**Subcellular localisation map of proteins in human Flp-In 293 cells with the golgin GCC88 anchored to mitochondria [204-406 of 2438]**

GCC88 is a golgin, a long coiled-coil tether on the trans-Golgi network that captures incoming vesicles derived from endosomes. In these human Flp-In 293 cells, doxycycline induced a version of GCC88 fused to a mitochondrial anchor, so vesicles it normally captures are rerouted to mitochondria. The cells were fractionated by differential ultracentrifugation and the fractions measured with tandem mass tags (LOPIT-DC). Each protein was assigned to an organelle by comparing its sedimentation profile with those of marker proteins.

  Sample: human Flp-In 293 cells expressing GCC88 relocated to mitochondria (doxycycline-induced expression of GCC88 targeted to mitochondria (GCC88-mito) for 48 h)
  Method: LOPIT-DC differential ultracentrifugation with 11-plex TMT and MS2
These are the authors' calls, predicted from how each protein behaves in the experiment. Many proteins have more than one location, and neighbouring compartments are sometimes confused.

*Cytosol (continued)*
KIF-binding protein (KIFBP); Importin subunit alpha-4 (KPNA3); L-lactate dehydrogenase B chain (LDHB); DNA ligase 1 (LIG1): annotated in UniProt as nucleus; Lipopolysaccharide-responsive and beige-like anchor protein (LRBA): annotated in UniProt as cell membrane and endoplasmic reticulum; Leukotriene A-4 hydrolase (LTA4H); Protein LZIC (LZIC); Mucosa-associated lymphoid tissue lymphoma translocation protein 1 (MALT1); Dual specificity mitogen-activated protein kinase kinase 2 (MAP2K2); Mitogen-activated protein kinase 12 (MAPK12); Mitogen-activated protein kinase 14 (MAPK14); MAP kinase-activated protein kinase 3 (MAPKAPK3); S-adenosylmethionine synthase isoform type-2 (MAT2A); Methionine adenosyltransferase 2 subunit beta (MAT2B); Mini-chromosome maintenance complex-binding protein (MCMBP): annotated in UniProt as nucleus; Malate dehydrogenase, cytoplasmic (MDH1); NADP-dependent malic enzyme (ME1); Male-enhanced antigen 1 (MEA1); tRNA (guanine-N(7)-)-methyltransferase (METTL1): annotated in UniProt as nucleus; Migration and invasion enhancer 1 (MIEN1).
Macrophage migration inhibitory factor (MIF); Ubiquitin carboxyl-terminal hydrolase MINDY-3 (MINDY3): annotated in UniProt as nucleus; MMS19 nucleotide excision repair protein homolog (MMS19); Molybdopterin synthase catalytic subunit (MOCS2); Mannose-6-phosphate isomerase (MPI); Methylthioribose-1-phosphate isomerase (MRI1); S-methyl-5'-thioadenosine phosphorylase (MTAP); Myotrophin (MTPN); Methionine synthase (MTR); MYG1 exonuclease (MYG1): annotated in UniProt as nucleus and nucleoplasm; NEDD8-activating enzyme E1 regulatory subunit (NAE1): annotated in UniProt as cell membrane; N-acetyl-D-glucosamine kinase (NAGK); N-acetylneuraminate-9-phosphate synthase (NANS); Asparagine--tRNA ligase, cytoplasmic (NARS1); Protein NDRG2 (NDRG2); Protein NDRG3 (NDRG3); Serine/threonine-protein kinase Nek9 (NEK9); NHL repeat-containing protein 2 (NHLRC2); NIF3-like protein 1 (NIF3L1); Nucleoside diphosphate kinase B (NME2).
Puromycin-sensitive aminopeptidase (NPEPPS); Nardilysin (NRDC): annotated in UniProt as mitochondrion and cell projection; 5'-nucleotidase domain-containing protein 1 (NT5DC1); N-terminal Xaa-Pro-Lys N-methyltransferase 1 (NTMT1): annotated in UniProt as nucleus; Cytosolic Fe-S cluster assembly factor NUBP1 (NUBP1); Nuclear ubiquitous casein and cyclin-dependent kinase substrate 1 (NUCKS1): annotated in UniProt as nucleus and chromosome; NudC domain-containing protein 2 (NUDCD2); NudC domain-containing protein 3 (NUDCD3); Nucleotide triphosphate diphosphatase NUDT15 (NUDT15); Diphosphoinositol polyphosphate phosphohydrolase 1 (NUDT3); ADP-sugar pyrophosphatase (NUDT5): annotated in UniProt as nucleus; Nucleoredoxin (NXN); Protein O-GlcNAcase (OGA); Opioid growth factor receptor (OGFR); Obg-like ATPase 1 (OLA1); Optineurin (OPTN); tRNA N6-adenosine threonylcarbamoyltransferase (OSGEP); Ubiquitin thioesterase OTUB1 (OTUB1); Ubiquitin thioesterase otulin (OTULIN); Platelet-activating factor acetylhydrolase IB subunit alpha1 (PAFAH1B3).
4'-phosphopantetheine phosphatase (PANK4); Bifunctional 3'-phosphoadenosine 5'-phosphosulfate synthase 1 (PAPSS1); Parkinson disease protein 7 (PARK7); Lymphokine-activated killer T-cell-originated protein kinase (PBK); Pterin-4-alpha-carbinolamine dehydratase (PCBD1); Ethanolamine-phosphate cytidylyltransferase (PCYT2); Programmed cell death protein 6 (PDCD6); Programmed cell death 6-interacting protein (PDCD6IP); Pyridoxal-dependent decarboxylase domain-containing protein 1 (PDXDC1); Pyridoxal kinase (PDXK); Chronophin (PDXP); Phosphatidylethanolamine-binding protein 1 (PEBP1); Peflin (PEF1); Xaa-Pro dipeptidase (PEPD); Phosphoribosylformylglycinamidine synthase (PFAS); Prefoldin subunit 1 (PFDN1); Prefoldin subunit 4 (PFDN4); Prefoldin subunit 5 (PFDN5); Profilin-2 (PFN2); Phosphoglycerate kinase 1 (PGK1).
6-phosphogluconolactonase (PGLS); Phosphoglucomutase-1 (PGM1); Phosphopentomutase (PGM2); Glucose 1,6-bisphosphate synthase (PGM2L1); Phosphoacetylglucosamine mutase (PGM3); Glycerol-3-phosphate phosphatase (PGP); 14 kDa phosphohistidine phosphatase (PHPT1); Phosphatidylinositol transfer protein alpha isoform (PITPNA); Phosphatidylinositol transfer protein beta isoform (PITPNB): annotated in UniProt as Golgi and endoplasmic reticulum; Perilipin-3 (PLIN3); Xaa-Arg dipeptidase (PM20D2); Protein PML (PML); Phosphomevalonate kinase (PMVK); Paraneoplastic antigen Ma2 (PNMA2): annotated in UniProt as nucleus and nucleolus; Purine nucleoside phosphorylase (PNP); Proteasome maturation protein (POMP); Amidophosphoribosyltransferase (PPAT); Phosphopantothenoylcysteine decarboxylase (PPCDC); Peptidyl-prolyl cis-trans isomerase D (PPID); Protein phosphatase 1F (PPM1F).
Protein phosphatase 1G (PPM1G); Protein phosphatase methylesterase 1 (PPME1); Protein phosphatase inhibitor 2 (PPP1R2); Protein phosphatase 1 regulatory subunit 7 (PPP1R7): annotated in UniProt as nucleus; Serine/threonine-protein phosphatase 2A catalytic subunit beta isoform (PPP2CB); Serine/threonine-protein phosphatase 2A 65 kDa regulatory subunit A beta isoform (PPP2R1B); Serine/threonine-protein phosphatase 2A 55 kDa regulatory subunit B delta isoform (PPP2R2D); Serine/threonine-protein phosphatase 2A 56 kDa regulatory subunit delta isoform (PPP2R5D); Serine/threonine-protein phosphatase 4 catalytic subunit (PPP4C); Serine/threonine-protein phosphatase 4 regulatory subunit 1 (PPP4R1); Serine/threonine-protein phosphatase 4 regulatory subunit 2 (PPP4R2); Serine/threonine-protein phosphatase 5 (PPP5C); Serine/threonine-protein phosphatase 6 catalytic subunit (PPP6C); Serine/threonine-protein phosphatase 6 regulatory subunit 1 (PPP6R1); Serine/threonine-protein phosphatase 6 regulatory subunit 3 (PPP6R3); Prolyl endopeptidase (PREP); Protein kinase C alpha type (PRKCA); Protein arginine N-methyltransferase 7 (PRMT7); Exopolyphosphatase PRUNE1 (PRUNE1); Phosphoserine aminotransferase (PSAT1).
26S proteasome non-ATPase regulatory subunit 10 (PSMD10); PSME3-interacting protein (PSME3IP1): annotated in UniProt as nucleus; Proteasome inhibitor PI31 subunit (PSMF1); Phosphoserine phosphatase (PSPH); Prostaglandin E synthase 3 (PTGES3); Prothymosin alpha (PTMA): annotated in UniProt as nucleus; Parathymosin (PTMS); Serine/threonine-protein phosphatase 2A activator (PTPA); Queuosine 5'-phosphate N-glycosylase/hydrolase (QNG1); Nicotinate-nucleotide pyrophosphorylase [carboxylating] (QPRT); R3H and coiled-coil domain-containing protein 1 (R3HCC1); Rab GTPase-binding effector protein 1 (RABEP1); Rab GTPase-binding effector protein 2 (RABEP2); Rab9 effector protein with kelch motifs (RABEPK); Rab GTPase-activating protein 1 (RABGAP1); Rab5 GDP/GTP exchange factor (RABGEF1); Geranylgeranyl transferase type-2 subunit alpha (RABGGTA); Geranylgeranyl transferase type-2 subunit beta (RABGGTB); UV excision repair protein RAD23 homolog A (RAD23A): annotated in UniProt as nucleus; Ran-binding protein 3 (RANBP3).
Rap1 GTPase-GDP dissociation stimulator 1 (RAP1GDS1); Serine hydrolase RBBP9 (RBBP9); Retinol-binding protein 1 (RBP1); Transcription factor p65 (RELA); RILP-like protein 1 (RILPL1); RAB7A-interacting MON1-CCZ1 complex subunit 1 (RIMOC1); E3 ubiquitin-protein ligase RNF114 (RNF114); E3 ubiquitin-protein ligase RNF14 (RNF14); Ribonuclease inhibitor (RNH1); Aminopeptidase B (RNPEP): annotated in UniProt as secreted; RNA-binding protein RO60 (RO60); Ribonucleoside-diphosphate reductase subunit M2 (RRM2); RNA polymerase-associated protein RTF1 homolog (RTF1): annotated in UniProt as nucleus and nucleoplasm; Protein S100-A11 (S100A11); Protein S100-A13 (S100A13); Protein SAAL1 (SAAL1): annotated in UniProt as nucleus; SUMO-activating enzyme subunit 1 (SAE1): annotated in UniProt as nucleus; Serine--tRNA ligase, cytoplasmic (SARS1); Scinderin (SCIN); Selenocysteine lyase (SCLY).
Secernin-1 (SCRN1); Methanethiol oxidase (SELENBP1); Leukocyte elastase inhibitor (SERPINB1); Serpin B6 (SERPINB6); Small glutamine-rich tetratricopeptide repeat-containing protein alpha (SGTA); Small glutamine-rich tetratricopeptide repeat-containing protein beta (SGTB); Adapter SH3BGRL (SH3BGRL); SHC SH2 domain-binding protein 1 (SHCBP1); Shootin-1 (SHTN1); NAD-dependent protein deacetylase sirtuin-1 (SIRT1); NAD-dependent protein deacetylase sirtuin-2 (SIRT2); Small acidic protein (SMAP); Spermine synthase (SMS); Superoxide dismutase [Cu-Zn] (SOD1); C-Jun-amino-terminal kinase-interacting protein 4 (SPAG9); Sorcin (SRI); Spermidine synthase (SRM); Microtubule nucleation factor SSNA1 (SSNA1); Protein SGT1 homolog (SUGT1); Sulfotransferase 1A1 (SULT1A1).
Synapse-associated protein 1 (SYAP1); Transforming acidic coiled-coil-containing protein 3 (TACC3); Transaldolase (TALDO1); TBC1 domain family member 13 (TBC1D13); TBC1 domain family member 15 (TBC1D15); TBC1 domain family member 9B (TBC1D9B): annotated in UniProt as membrane; Tubulin-specific chaperone A (TBCA); Tubulin-folding cofactor B (TBCB); Tubulin-specific chaperone D (TBCD); Tubulin-specific chaperone E (TBCE); Protein TFG (TFG): annotated in UniProt as endoplasmic reticulum; tRNA (32-2'-O)-methyltransferase regulator THADA (THADA); Thimet oligopeptidase (THOP1); THUMP domain-containing protein 1 (THUMPD1); tRNA (guanine(6)-N(2))-methyltransferase THUMP3 (THUMPD3); Fructose-2,6-bisphosphatase TIGAR (TIGAR); TIP41-like protein (TIPRL); Triokinase/FMN cyclase (TKFC); Thymosin beta-10 (TMSB10); Transportin-2 (TNPO2).
Transportin-3 (TNPO3); Tumor protein D52 (TPD52); Thiopurine S-methyltransferase (TPMT).